## Oryza sativa SPS4 Probable sucrose-phosphate synthase 4

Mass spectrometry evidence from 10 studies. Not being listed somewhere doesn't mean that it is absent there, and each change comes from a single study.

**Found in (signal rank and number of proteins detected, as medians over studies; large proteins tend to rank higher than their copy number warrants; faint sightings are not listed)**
* leaf (Oryza sativa with Magnaporthe oryzae); #250 of 2300 (1 study)
* leaf; #580 of 6800 (6 studies, 330 to 5100)
* shoot; #670 of 4300 (1 study)
* shoot (Oryza sativa with Rhizoctonia solani); #730 of 4300 (1 study)
* seedling; #860 of 4200 (1 study)
* seed; #1400 of 6000 (1 study)
* cultured cells; #800 of 1900 (1 study)
* anther; #890 of 1700 (1 study)

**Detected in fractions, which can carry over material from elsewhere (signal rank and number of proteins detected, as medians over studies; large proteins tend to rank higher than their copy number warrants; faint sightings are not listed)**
* shoot, extracellular vesicles; #1100 of 3900 (1 study)

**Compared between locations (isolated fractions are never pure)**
* Oryza sativa; seed vs leaf: 2.2-fold lower (n=3)